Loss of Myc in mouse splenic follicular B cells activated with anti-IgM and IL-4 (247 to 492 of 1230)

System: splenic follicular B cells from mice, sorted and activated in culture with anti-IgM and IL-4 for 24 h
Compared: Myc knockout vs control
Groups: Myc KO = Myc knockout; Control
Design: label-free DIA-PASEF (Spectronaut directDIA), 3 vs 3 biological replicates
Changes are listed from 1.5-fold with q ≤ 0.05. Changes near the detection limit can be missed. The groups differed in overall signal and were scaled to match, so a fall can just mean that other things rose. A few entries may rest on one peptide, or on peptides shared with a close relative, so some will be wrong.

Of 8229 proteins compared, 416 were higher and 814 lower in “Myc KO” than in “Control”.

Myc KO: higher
Zfp36l1, mRNA decay activator protein ZFP36L1 [2.3-fold, 3/3 agree, q=0.002]
Ikzf5, Zinc finger protein Pegasus [2.3-fold, 3/3 agree, q=0.006]
Pigm, GPI alpha-1,4-mannosyltransferase I, catalytic subunit [2.3-fold, 3/3 agree, q=0.02]
Fcrlb, Fc receptor-like B [2.3-fold, 2/2 agree, q=0.03]
Isg15, Ubiquitin-like protein ISG15 [2.3-fold, 3/3 agree, q=0.002]
Hemgn, Hemogen [2.3-fold, 3/3 agree, q=0.04]
Klf4, Krueppel-like factor 4 [2.3-fold, 3/3 agree, q=0.04]
Thy1, Thy-1 membrane glycoprotein [2.3-fold, 3/3 agree, q=0.005]
Renbp, N-acylglucosamine 2-epimerase [2.3-fold, 3/3 agree, q=0.004]
Tomm40l, Mitochondrial import receptor subunit TOM40B [2.3-fold, 3/3 agree, q=0.004]
Zmat2, Zinc finger matrin-type protein 2 [2.3-fold, 3/3 agree, q=0.003]
Ino80b, INO80 complex subunit B [2.3-fold, 3/3 agree, q=0.003]
Tdrp, Testis development-related protein [2.3-fold, 3/3 agree, q=0.01]
Fhip1a, FHF complex subunit HOOK-interacting protein 1A [2.3-fold, 3/3 agree, q=0.05]
Q922C1, Uncharacterized protein C19orf44 homolog [2.3-fold, 3/3 agree, q=0.02]
Yaf2, YY1-associated factor 2 [2.2-fold, 3/3 agree, q=0.01]
Ifit2, Interferon-induced protein with tetratricopeptide repeats 2 [2.2-fold, 3/3 agree, q=0.04]
Dynlt3, Dynein light chain Tctex-type 3 [2.2-fold, 3/3 agree, q=0.002]
Cyb561a3, Lysosomal membrane ascorbate-dependent ferrireductase CYB561A3 [2.2-fold, 3/3 agree, q=0.007]
Hmgxb4, Q80HMG box domain containing 4 [2.2-fold, 3/3 agree, q=0.008]
Leng9, Leukocyte receptor cluster member 9 [2.2-fold, 3/3 agree, q=0.01]
Lysmd3, LysM and putative peptidoglycan-binding domain-containing protein 3 [2.2-fold, 3/3 agree, q=0.02]
Pttg1ip, Pituitary tumor-transforming gene 1 protein-interacting protein [2.2-fold, 3/3 agree, q=0.004]
Gabarapl2, Gamma-aminobutyric acid receptor-associated protein-like 2 [2.2-fold, 3/3 agree, q=0.004]
Tspan32, Tetraspanin-32 [2.2-fold, 3/3 agree, q=0.03]
Zranb2, Zinc finger Ran-binding domain-containing protein 2 [2.2-fold, 3/3 agree, q=0.002]
P33monox, Putative monooxygenase p33MONOX [2.2-fold, 3/3 agree, q=0.03]
Dnmbp, Dynamin-binding protein [2.2-fold, 3/3 agree, q=0.02]
Tmem254, Transmembrane protein 254 [2.1-fold, 3/3 agree, q=0.009]
Uhmk1, Serine/threonine-protein kinase Kist [2.1-fold, 3/3 agree, q=0.05]
Endod1, Endonuclease domain-containing 1 protein [2.1-fold, 3/3 agree, q=0.004]
Ldhb, L-lactate dehydrogenase B chain [2.1-fold, 3/3 agree, q=0.01]
Ncbp2as2, A0A0J9RIKEN cDNA 0610012G03 gene [2.1-fold, 3/3 agree, q=0.01]
Pgrmc1, Membrane-associated progesterone receptor component 1 [2.1-fold, 3/3 agree, q=0.002]
Ormdl1, ORM1-like protein 1 [2.1-fold, 3/3 agree, q=0.02]
Phf1, PHD finger protein 1 [2.1-fold, 3/3 agree, q=0.001]
Ddhd1, Phospholipase DDHD1 [2.1-fold, 3/3 agree, q=0.007]
Ext1, Exostosin-1 [2.1-fold, 3/3 agree, q=0.02]
Znf746, Zinc finger protein 746 [2.1-fold, 3/3 agree, q=0.02]
Elof1, Transcription elongation factor 1 homolog [2.1-fold, 3/3 agree, q=0.01]
Dolpp1, Dolichyldiphosphatase 1 [2.1-fold, 3/3 agree, q=0.02]
Rnf6, E3 ubiquitin-protein ligase RNF6 [2.1-fold, 3/3 agree, q=0.04]
Mob3a, MOB kinase activator 3A [2.1-fold, 3/3 agree, q=0.004]
Zc3h6, Zinc finger CCCH domain-containing protein 6 [2.1-fold, 3/3 agree, q=0.01]
Ptgr3, Prostaglandin reductase-3 [2.1-fold, 3/3 agree, q=0.003]
Fosl2, Fos-related antigen 2 [2-fold, 3/3 agree, q=0.05]
H2ax, Histone H2AX [2-fold, 3/3 agree, q=0.03]
Kdelr1, ER lumen protein-retaining receptor 1 [2-fold, 3/3 agree, q=0.009]
Pfkm, ATP-dependent 6-phosphofructokinase, muscle type [2-fold, 3/3 agree, q=0.01]
Eif4h, Eukaryotic translation initiation factor 4H [2-fold, 3/3 agree, q=0.002]
Lax1, Lymphocyte transmembrane adapter 1 [2-fold, 3/3 agree, q=0.01]
Sqor, Sulfide:quinone oxidoreductase, mitochondrial [2-fold, 3/3 agree, q=0.02]
Cux1, Homeobox protein cut-like 1 [2-fold, 3/3 agree, q=0.03]
Plp2, Proteolipid protein 2 [2-fold, 3/3 agree, q=0.009]
Virma, Protein virilizer homolog [2-fold, 3/3 agree, q=0.01]
Hspa1b, Heat shock 70 kDa protein 1B [2-fold, 3/3 agree, q=0.03]
Prkcq, Protein kinase C theta type [2-fold, 3/3 agree, q=0.05]
Rnasel, 2-5A-dependent ribonuclease [2-fold, 3/3 agree, q=0.04]
Extl2, Exostosin-like 2 [2-fold, 2/2 agree, q=0.05]
Abl1, Tyrosine-protein kinase ABL1 [2-fold, 3/3 agree, q=0.009]
Slc35b4, Nucleotide sugar transporter SLC35B4 [2-fold, 3/3 agree, q=0.02]
Fyb1, FYN-binding protein 1 [2-fold, 3/3 agree, q=0.04]
Cd93, Complement component C1q receptor [2-fold, 3/3 agree, q=0.03]
Acer3, Alkaline ceramidase 3 [2-fold, 3/3 agree, q=0.03]
Tmem134, Transmembrane protein 134 [2-fold, 3/3 agree, q=0.007]
Topors, E3 ubiquitin-protein ligase Topors [2-fold, 3/3 agree, q=0.04]
Rnf11, RING finger protein 11 [2-fold, 3/3 agree, q=0.03]
Zfp36, mRNA decay activator protein ZFP36 [2-fold, 3/3 agree, q=0.02]
Sigirr, Single Ig IL-1-related receptor [2-fold, 3/3 agree, q=0.01]
Hnrnpll, Heterogeneous nuclear ribonucleoprotein L-like [2-fold, 3/3 agree, q=0.02]
Nsmce2, E3 SUMO-protein ligase NSE2 [2-fold, 3/3 agree, q=0.003]
Agpat4, 1-acyl-sn-glycerol-3-phosphate acyltransferase delta [2-fold, 3/3 agree, q=0.008]
Sp4, Transcription factor Sp4 [1.9-fold, 3/3 agree, q=0.009]
Mapkapk2, MAP kinase-activated protein kinase 2 [1.9-fold, 3/3 agree, q=0.002]
Cd8a, T-cell surface glycoprotein CD8 alpha chain [1.9-fold, 3/3 agree, q=0.03]
Spata6, Spermatogenesis-associated protein 6 [1.9-fold, 3/3 agree, q=0.02]
Arl6ip6, ADP-ribosylation factor-like protein 6-interacting protein 6 [1.9-fold, 3/3 agree, q=0.01]
Parp3, Protein mono-ADP-ribosyltransferase PARP3 [1.9-fold, 3/3 agree, q=0.007]
Prkce, Protein kinase C epsilon type [1.9-fold, 3/3 agree, q=0.05]
Plgrkt, Plasminogen receptor (KT) [1.9-fold, 3/3 agree, q=0.01]
Bcl7c, B-cell CLL/lymphoma 7 protein family member C [1.9-fold, 3/3 agree, q=0.006]
Mfsd10, Major facilitator superfamily domain-containing protein 10 [1.9-fold, 3/3 agree, q=0.003]
Mfsd5, Molybdate-anion transporter [1.9-fold, 3/3 agree, q=0.02]
Brwd1, Bromodomain and WD repeat-containing protein 1 [1.9-fold, 3/3 agree, q=0.04]
Scd1, Acyl-CoA desaturase 1 [1.9-fold, 3/3 agree, q=0.03]
S1pr3, Sphingosine 1-phosphate receptor 3 [1.9-fold, 3/3 agree, q=0.03]
Ndufb11, NADH dehydrogenase [ubiquinone] 1 beta subcomplex subunit 11, mitochondrial [1.9-fold, 3/3 agree, q=0.01]
Irf2, Interferon regulatory factor 2 [1.9-fold, 3/3 agree, q=0.002]
Elk3, ETS domain-containing protein Elk-3 [1.9-fold, 3/3 agree, q=0.02]
Gimap6, GTPase IMAP family member 6 [1.9-fold, 3/3 agree, q=0.01]
Pla2g15, Lysosomal phospholipase A and acyltransferase [1.9-fold, 3/3 agree, q=0.01]
Otulinl, Inactive ubiquitin thioesterase OTULINL [1.9-fold, 3/3 agree, q=0.006]
Lgals3bp, Galectin-3-binding protein [1.9-fold, 3/3 agree, q=0.02]
Itpripl1, Inositol 1,4,5-trisphosphate receptor-interacting protein-like 1 [1.9-fold, 3/3 agree, q=0.03]
Ccsap, Centriole, cilia and spindle-associated protein [1.9-fold, 3/3 agree, q=0.007]
Nmes1, Normal mucosa of esophagus-specific gene 1 protein [1.9-fold, 3/3 agree, q=0.03]
Dhdds, Dehydrodolichyl diphosphate synthase complex subunit Dhdds [1.9-fold, 3/3 agree, q=0.02]
Ankrd12, G5Ankyrin repeat domain 12 [1.9-fold, 3/3 agree, q=0.03]
Ntaq1, Protein N-terminal glutamine amidohydrolase [1.9-fold, 3/3 agree, q=0.05]
Sgf29, SAGA-associated factor 29 [1.8-fold, 3/3 agree, q=0.009]
Ndufaf6, NADH dehydrogenase (ubiquinone) complex I, assembly factor 6 [1.8-fold, 3/3 agree, q=0.04]
Crocc, Rootletin [1.8-fold, 3/3 agree, q=0.005]
Agpat3, 1-acyl-sn-glycerol-3-phosphate acyltransferase gamma [1.8-fold, 3/3 agree, q=0.01]

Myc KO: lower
Gins2, DNA replication complex GINS protein PSF2 [3.1-fold, 3/3 agree, q=0.02]
Cip2a, Protein CIP2A [3.1-fold, 2/2 agree, q=0.01]
Rangrf, Ran guanine nucleotide release factor [3-fold, 3/3 agree, q=0.002]
Aste1, Single-strand DNA endonuclease ASTE1 [3-fold, 3/3 agree, q=0.006]
Cinp, Cyclin-dependent kinase 2-interacting protein [3-fold, 3/3 agree, q=0.009]
Arhgap21, Rho GTPase-activating protein 21 [3-fold, 3/3 agree, q=0.004]
Dph5, Diphthine methyl ester synthase [3-fold, 3/3 agree, q=0.0005]
Timm10, Mitochondrial import inner membrane translocase subunit Tim10 [2.9-fold, 3/3 agree, q=0.05]
Slc29a1, Equilibrative nucleoside transporter 1 [2.9-fold, 3/3 agree, q=0.002]
Caap1, Caspase activity and apoptosis inhibitor 1 [2.9-fold, 3/3 agree, q=0.005]
Srm, Spermidine synthase [2.8-fold, 3/3 agree, q=0.002]
Hbp1, HMG box-containing protein 1 [2.8-fold, 2/2 agree, q=0.01]
Dzip3, E3 ubiquitin-protein ligase DZIP3 [2.8-fold, 3/3 agree, q=0.007]
Znhit3, Zinc finger HIT domain-containing protein 3 [2.8-fold, 3/3 agree, q=0.02]
Prkar2b, cAMP-dependent protein kinase type II-beta regulatory subunit [2.8-fold, 3/3 agree, q=0.003]
Psat1, Phosphoserine aminotransferase [2.8-fold, 3/3 agree, q=0.001]
Rbms2, RNA-binding motif, single-stranded-interacting protein 2 [2.8-fold, 2/2 agree, q=0.04]
Kntc1, Kinetochore-associated protein 1 [2.8-fold, 3/3 agree, q=0.007]
Jakmip1, Janus kinase and microtubule-interacting protein 1 [2.8-fold, 3/3 agree, q=0.001]
Rabl2, Rab-like protein 2A [2.8-fold, 3/3 agree, q=0.03]
Siva1, Apoptosis regulatory protein Siva [2.8-fold, 3/3 agree, q=0.02]
Tmem248, Transmembrane protein 248 [2.8-fold, 3/3 agree, q=0.009]
Nol12, Nucleolar protein 12 [2.7-fold, 3/3 agree, q=0.004]
Ankrd46, Ankyrin repeat domain-containing protein 46 [2.7-fold, 3/3 agree, q=0.005]
Fancl, E3 ubiquitin-protein ligase FANCL [2.7-fold, 3/3 agree, q=0.009]
Mgat5, Alpha-1,6-mannosylglycoprotein 6-beta-N-acetylglucosaminyltransferase A [2.7-fold, 3/3 agree, q=0.01]
Crem, cAMP-responsive element modulator [2.7-fold, 3/3 agree, q=0.004]
Cdc45, Cell division control protein 45 homolog [2.7-fold, 3/3 agree, q=0.006]
Trub2, Pseudouridylate synthase TRUB2, mitochondrial [2.7-fold, 3/3 agree, q=0.002]
Polr3g, DNA-directed RNA polymerase III subunit RPC7 [2.7-fold, 2/2 agree, q=0.01]
Pcgf6, Polycomb group RING finger protein 6 [2.7-fold, 3/3 agree, q=0.001]
Eef1akmt4-Ece2, EEF1AKMT4-ECE2 readthrough transcript protein [2.7-fold, 3/3 agree, q=0.005]
Snapc3, snRNA-activating protein complex subunit 3 [2.7-fold, 3/3 agree, q=0.009]
Dhx33, ATP-dependent RNA helicase DHX33 [2.7-fold, 3/3 agree, q=0.003]
Kif22, Kinesin-like protein KIF22 [2.7-fold, 3/3 agree, q=0.03]
Galnt4, Polypeptide N-acetylgalactosaminyltransferase 4 [2.7-fold, 3/3 agree, q=0.0008]
Hirip3, HIRA-interacting protein 3 [2.6-fold, 3/3 agree, q=0.003]
Vkorc1l1, Vitamin K epoxide reductase complex subunit 1-like protein 1 [2.6-fold, 3/3 agree, q=0.005]
Insr, Insulin receptor [2.6-fold, 3/3 agree, q=0.02]
Wdr75, WD repeat-containing protein 75 [2.6-fold, 3/3 agree, q=0.0002]
Gtf3a, Transcription factor IIIA [2.6-fold, 2/2 agree, q=0.05]
Uqcc3, Ubiquinol-cytochrome-c reductase complex assembly factor 3 [2.6-fold, 3/3 agree, q=0.03]
Znf410, Zinc finger protein 410 [2.6-fold, 3/3 agree, q=0.02]
Gnl3, Guanine nucleotide-binding protein-like 3 [2.6-fold, 3/3 agree, q=0.0004]
Jun, Transcription factor Jun [2.6-fold, 3/3 agree, q=0.003]
Twnk, Twinkle mtDNA helicase [2.6-fold, 3/3 agree, q=0.008]
Slc35a2, UDP-galactose translocator [2.6-fold, 3/3 agree, q=0.004]
Krt19, Keratin, type I cytoskeletal 19 [2.6-fold, 3/3 agree, q=0.04]
Pecr, Peroxisomal trans-2-enoyl-CoA reductase [2.6-fold, 3/3 agree, q=0.01]
Msrb2, Methionine-R-sulfoxide reductase B2, mitochondrial [2.6-fold, 3/3 agree, q=0.05]
Fcrl5, Fc receptor-like protein 5 [2.6-fold, 3/3 agree, q=0.01]
Uck2, Uridine-cytidine kinase 2 [2.6-fold, 3/3 agree, q=0.002]
Ssna1, Microtubule nucleation factor SSNA1 [2.6-fold, 3/3 agree, q=0.005]
Kbtbd8, Kelch repeat and BTB domain-containing protein 8 [2.6-fold, 2/2 agree, q=0.01]
Nhp2, H/ACA ribonucleoprotein complex subunit 2 [2.6-fold, 3/3 agree, q=0.002]
Cdk19, Cyclin-dependent kinase 19 [2.5-fold, 3/3 agree, q=0.007]
Q3U595, Synaptic plasticity regulator PANTS [2.5-fold, 2/2 agree, q=0.03]
Bcat1, Branched-chain-amino-acid aminotransferase, cytosolic [2.5-fold, 3/3 agree, q=0.01]
Zmym6, B2Zinc finger, MYM-type 6 [2.5-fold, 3/3 agree, q=0.005]
Skap2, Src kinase-associated phosphoprotein 2 [2.5-fold, 3/3 agree, q=0.01]
Rad51ap1, RAD51-associated protein 1 [2.5-fold, 3/3 agree, q=0.01]
DSCC1, Sister chromatid cohesion protein DCC1 [2.5-fold, 3/3 agree, q=0.008]
Rps21, Small ribosomal subunit protein eS21 [2.5-fold, 3/3 agree, q=0.003]
Rpl28, Large ribosomal subunit protein eL28 [2.5-fold, 3/3 agree, q=0.003]
Kat14, Cysteine-rich protein 2-binding protein [2.5-fold, 3/3 agree, q=0.03]
Cdca5, Sororin [2.5-fold, 2/2 agree, q=0.03]
H1-6, Histone H1t [2.5-fold, 3/3 agree, q=0.02]
Hspe1, 10 kDa heat shock protein, mitochondrial [2.5-fold, 3/3 agree, q=0.0007]
Ncaph, Condensin complex subunit 2 [2.5-fold, 3/3 agree, q=0.02]
Cluh, Clustered mitochondria protein homolog [2.5-fold, 3/3 agree, q=0.0003]
Il6st, Interleukin-6 receptor subunit beta [2.5-fold, 3/3 agree, q=0.02]
Mpdu1, Mannose-P-dolichol utilization defect 1 protein [2.5-fold, 3/3 agree, q=0.002]
Prodh, Proline dehydrogenase 1, mitochondrial [2.5-fold, 3/3 agree, q=0.008]
Nop2, 28S rRNA (cytosine-C(5))-methyltransferase [2.5-fold, 3/3 agree, q=0.001]
Trim39, E3 ubiquitin-protein ligase TRIM39 [2.5-fold, 3/3 agree, q=0.01]
Ccdc66, Coiled-coil domain-containing protein 66 [2.5-fold, 2/2 agree, q=0.04]
Rab23, Ras-related protein Rab-23 [2.4-fold, 3/3 agree, q=0.02]
Yipf6, Protein YIPF6 [2.4-fold, 3/3 agree, q=0.02]
Rad1, Cell cycle checkpoint protein RAD1 [2.4-fold, 3/3 agree, q=0.007]
Cox19, Cytochrome c oxidase assembly protein COX19 [2.4-fold, 3/3 agree, q=0.04]
Minpp1, Multiple inositol polyphosphate phosphatase 1 [2.4-fold, 3/3 agree, q=0.004]
Slc9a8, Sodium/hydrogen exchanger 8 [2.4-fold, 3/3 agree, q=0.006]
Tbrg1, Transforming growth factor beta regulator 1 [2.4-fold, 3/3 agree, q=0.05]
Med21, Mediator of RNA polymerase II transcription subunit 21 [2.4-fold, 3/3 agree, q=0.009]
Tmed9, Transmembrane emp24 domain-containing protein 9 [2.4-fold, 3/3 agree, q=0.001]
Fbxw5, F-box/WD repeat-containing protein 5 [2.4-fold, 3/3 agree, q=0.01]
Snrpf, Small nuclear ribonucleoprotein F [2.4-fold, 3/3 agree, q=0.01]
Gcat, 2-amino-3-ketobutyrate coenzyme A ligase, mitochondrial [2.4-fold, 3/3 agree, q=0.03]
Cnnm3, Metal transporter CNNM3 [2.4-fold, 3/3 agree, q=0.002]
Msl2, E3 ubiquitin-protein ligase MSL2 [2.4-fold, 3/3 agree, q=0.001]
Znf330, Zinc finger protein 330 [2.4-fold, 3/3 agree, q=0.001]
Myl6b, Myosin light chain 6B [2.4-fold, 3/3 agree, q=0.04]
Pdzd11, PDZ domain-containing protein 11 [2.4-fold, 3/3 agree, q=0.01]
Dus4l, tRNA-dihydrouridine(20a/20b) synthase [NAD(P)+]-like [2.4-fold, 3/3 agree, q=0.01]
Eno2, Gamma-enolase [2.4-fold, 2/2 agree, q=0.03]
Nudcd2, NudC domain-containing protein 2 [2.4-fold, 3/3 agree, q=0.005]
Mrto4, mRNA turnover protein 4 homolog [2.4-fold, 3/3 agree, q=0.002]
Tstd2, Thiosulfate sulfurtransferase/rhodanese-like domain-containing protein 2 [2.4-fold, 3/3 agree, q=0.007]
Smyd3, Histone-lysine N-methyltransferase SMYD3 [2.4-fold, 3/3 agree, q=0.003]
Wdr77, Methylosome protein WDR77 [2.4-fold, 3/3 agree, q=0.001]
Maoa, Amine oxidase [flavin-containing] A [2.4-fold, 3/3 agree, q=0.01]
Scaf4, SR-related and CTD-associated factor 4 [2.4-fold, 3/3 agree, q=0.002]
Nolc1, Nucleolar and coiled-body phosphoprotein 1 [2.4-fold, 3/3 agree, q=0.0003]

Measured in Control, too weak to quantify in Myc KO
Zscan20, Zinc finger and SCAN domain-containing protein 20 [3/3 replicates]
Akap1, A-kinase anchor protein 1, mitochondrial [3/3 replicates]
Asxl1, Polycomb group protein ASXL1 [3/3 replicates]
Camkmt, Calmodulin-lysine N-methyltransferase [3/3 replicates]
Tcn2, Transcobalamin-2 [3/3 replicates]
Itgb3bp, Centromere protein R [3/3 replicates]
Cdhr5, Cadherin-related family member 5 [3/3 replicates]
Hjurp, Holliday junction recognition protein [3/3 replicates]
Atmin, ATM interactor [3/3 replicates]
Nuf2, Kinetochore protein Nuf2 [3/3 replicates]
Gmnn, Geminin [3/3 replicates]
Znf431, Zinc finger protein 431 [3/3 replicates]
Septin3, Neuronal-specific septin-3 [3/3 replicates]
Ankrd9, Ankyrin repeat domain-containing protein 9 [3/3 replicates]
Cdca2, Cell division cycle-associated protein 2 [3/3 replicates]
Slc39a11, Zinc transporter ZIP11 [3/3 replicates]
Wsb1, WD repeat and SOCS box-containing protein 1 [3/3 replicates]
P3h1, Prolyl 3-hydroxylase 1 [3/3 replicates]
Timd2, T-cell immunoglobulin and mucin domain-containing protein 2 [3/3 replicates]
Cenpn, Centromere protein N [3/3 replicates]
Dna2, DNA replication ATP-dependent helicase/nuclease DNA2 [3/3 replicates]
Foxo4, Forkhead box protein O4 [3/3 replicates]
Zdhhc8, Palmitoyltransferase ZDHHC8 [3/3 replicates]
Sarm1, NAD(+) hydrolase SARM1 [3/3 replicates]
Znf692, Zinc finger protein 692 [3/3 replicates]
Mettl25b, Methyltransferase-like protein 25B [3/3 replicates]
Paqr3, Progestin and adipoQ receptor family member 3 [3/3 replicates]
Dmxl2, DmX-like protein 2 [3/3 replicates]
Tlnrd1, Talin rod domain-containing protein 1 [3/3 replicates]
Tnfrsf14, Tumor necrosis factor receptor superfamily member 14 [3/3 replicates]
Ubxn11, UBX domain-containing protein 11 [3/3 replicates]
Clspn, Claspin [3/3 replicates]
Ubtd2, Ubiquitin domain-containing protein 2 [3/3 replicates]
Milr1, Allergin-1 [3/3 replicates]
Igf1, Insulin-like growth factor 1 [3/3 replicates]
Cd164, Sialomucin core protein 24 [3/3 replicates]
Mt1, Metallothionein-1 [3/3 replicates]
Cdc7, Cell division cycle 7-related protein kinase [3/3 replicates]
Gtse1, G2 and S phase-expressed protein 1 [3/3 replicates]
Gen1, Flap endonuclease GEN homolog 1 [3/3 replicates]